Escherichia coli acrB (Multidrug efflux pump subunit AcrB) [P31224]

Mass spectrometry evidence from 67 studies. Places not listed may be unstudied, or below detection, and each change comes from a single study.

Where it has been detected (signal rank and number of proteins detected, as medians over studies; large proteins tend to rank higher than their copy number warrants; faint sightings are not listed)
- cultured cells (Escherichia coli with Piromyces finnis) [rank 340 of 1600 (1 study)]
- cultured cells [rank 490 of 1800 (54 studies, middle half 310 to 590)]
- biofilm [rank 700 of 2100 (2 studies, 480 to 910)]
- cultured cells (Escherichia coli with Escherichia virus T7) [rank 830 of 2700 (1 study)]
- cultured cells (Escherichia coli with Eggerthella lenta) [rank 840 of 1300 (1 study)]
- cultured cells (Escherichia coli with Escherichia phage hildybeyeler) [rank 1300 of 2400 (1 study)]
- SNU-C5 cells (Homo sapiens with Escherichia coli) [rank 4800 of 9100 (1 study)]

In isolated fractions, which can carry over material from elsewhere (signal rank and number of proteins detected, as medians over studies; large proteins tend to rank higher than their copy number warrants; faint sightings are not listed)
- cultured cells, outer membrane [rank 1 of 400 (1 study)]
- cultured cells, membrane vesicles, gradient fraction 6 [rank 16 of 2000 (1 study)]
- cultured cells, membrane vesicles, gradient fraction 4 [rank 16 of 2000 (1 study)]
- cultured cells, membrane vesicles, gradient fraction 5 [rank 17 of 2000 (1 study)]
- cultured cells, membrane vesicles, gradient fraction 7 [rank 23 of 2000 (1 study)]
- cultured cells, membrane vesicles, gradient fraction 3 [rank 23 of 1600 (1 study)]
- cultured cells, membrane vesicles, gradient fraction 11 [rank 39 of 1900 (1 study)]
- cultured cells, membrane vesicles, gradient fraction 8 [rank 41 of 2000 (1 study)]
- cultured cells, membranes [rank 51 of 1600 (2 studies, 25 to 77)]
- cultured cells, membrane vesicles [rank 52 of 1500 (1 study)]
- cultured cells, Tris/SDS-soluble fraction [rank 39 of 650 (1 study)]
- cultured cells, inclusion bodies [rank 76 of 1100 (1 study)]
- cultured cells, Tris/Triton X-100-soluble fraction [rank 87 of 820 (1 study)]
- cultured cells, 50S ribosomal particles [rank 170 of 860 (1 study)]
- cultured cells, insoluble fraction [rank 440 of 2000 (2 studies, 270 to 610)]
- cultured cells, protein aggregates [rank 520 of 2400 (1 study)]

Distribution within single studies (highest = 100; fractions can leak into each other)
- fractions of cultured cells: membrane vesicles, gradient fraction 4 100, membrane vesicles, gradient fraction 5 86, membrane vesicles, gradient fraction 3 86, membrane vesicles, gradient fraction 6 74, down to membrane vesicles 44
- fractions of cultured cells: Tris/SDS-soluble fraction 100, Tris/Triton X-100-soluble fraction 57

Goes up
- biofilms of Escherichia coli variant TMN_2 derived from strain Ec1655 vs biofilms of Escherichia coli strain Ec1655; TMN-selected variant TMN_2 vs parental strain, both water controls: 1.9-fold (n=4)
- Escherichia coli MG1655 cells grown in LB; dnaKJ and lon deletion vs wild type: 1.9-fold (n=2)
- Escherichia coli K-12 cells; editing-deficient IleRS vs wild-type IleRS, both with clpB deletion and norvaline added: 1.6-fold (n=4)
- Escherichia coli W3110 Δrha cells carrying a rhamnose-inducible expression vector, grown in LB; periplasmic hGH production (Hbp signal peptide) vs empty vector: quantified only in Hbp-hGH (n=3)
- Escherichia coli W3110 Δrha cells carrying a rhamnose-inducible expression vector, grown in LB; periplasmic hGH production (OmpA signal peptide) vs empty vector: quantified only in OmpA-hGH (n=3)
- Escherichia coli W3110 Δrha cells carrying a rhamnose-inducible expression vector, grown in LB; periplasmic hGH production (PhoA signal peptide) vs empty vector: quantified only in PhoA-hGH (n=3)
- Escherichia coli K-12 cells growing in LB; 90 min outgrowth vs stationary phase (0 min): 2.3-fold (n=2)
- Escherichia coli ATCC 25922 grown to early stationary phase in Mueller-Hinton broth; nitroxoline-resistant mutant M1 vs wild type: 2.3-fold (n=4)
- Escherichia coli ATCC 25922 grown to early stationary phase in Mueller-Hinton broth; nitroxoline-resistant mutant M7 vs wild type: 1.5-fold (n=4)
- Escherichia coli ATCC 25922 grown to early stationary phase in Mueller-Hinton broth; nitroxoline-resistant mutant M10 vs wild type: 2.2-fold (n=4)
- Escherichia coli BW25113 cells grown anaerobically in LB with nitrate; tusA deletion vs wild type: 1.5-fold (n=3)
- formatotrophic engineered Escherichia coli strains carrying a mevalonate pathway plasmid, grown on formate and glucose; K4M-derived strains (cnFDH) vs K4e parent (psFDH), during mevalonate production: 2.5-fold (n=4)
- engineered formatotrophic Escherichia coli K4 strains carrying the mevalonate pathway plasmid; K4M* strain vs K4e parental strain, during mevalonate production: 2.4-fold (n=4)
- engineered formatotrophic Escherichia coli K4 strains carrying the mevalonate pathway plasmid; evolved K4Me1 vs K4e parental strain, during mevalonate production: 3.3-fold (n=4)
- engineered formatotrophic Escherichia coli K4 strains carrying the mevalonate pathway plasmid; evolved K4Me2 vs K4e parental strain, during mevalonate production: 2.2-fold (n=4)
- engineered formatotrophic Escherichia coli K4 strains; K4M* strain vs K4e parental strain: 3.5-fold (n=3); this study has 2 more such comparisons
- Escherichia coli BW25113 cells grown in Mueller Hinton broth, exponential phase; tolC ybjP double deletion vs wild type, exponential phase: 1.9-fold (n=3)
- cultured Escherichia coli K-12 MG1655 cells grown in LB broth; lyophilized vs flash-frozen cell pellets before bead-beating: 9-fold (n=5)
- human SNU-C5 colorectal cancer cells; EPEC-0 infection (2 h) vs uninfected: 3.7-fold (n=2)
- human SNU-C5 colorectal cancer cells; EPEC-1 TirAA infection (2 h) vs uninfected: 19-fold (n=2)

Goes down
- Escherichia coli K-12 DH5α cells grown in M9LB medium; early stationary phase vs exponential phase: 1.7-fold (n=3)
- OOPS interphase (protein-RNA adducts) from UV-cross-linked Escherichia coli K-12 DH5α cells grown in M9LB medium; exponential phase vs lag phase: 1.6-fold (n=3)
- Escherichia coli cells grown in M9 minimal medium; strain LY177 vs strain BW25113, both in glucose: 3.3-fold (n=3)
- soluble fraction of E. coli delta metC cells grown in minimal medium to stationary phase; Resc4 expression vs natural metC expression: 1.6-fold (n=3)

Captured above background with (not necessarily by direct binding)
- Escherichia coli M6 mutant cells; Cysto-33 probe pull-down vs DMSO control: 8.2-fold (n=4)

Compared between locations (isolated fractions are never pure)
- Escherichia coli K-12 MG1655 cells grown in LB to early stationary phase; Tris/Triton X-100-soluble fraction vs Tris-soluble fraction: quantified only in Triton-soluble (n=3)
- Escherichia coli K-12 MG1655 cells grown in LB to early stationary phase; Tris/SDS-soluble fraction vs Tris-soluble fraction: quantified only in SDS-soluble (n=3)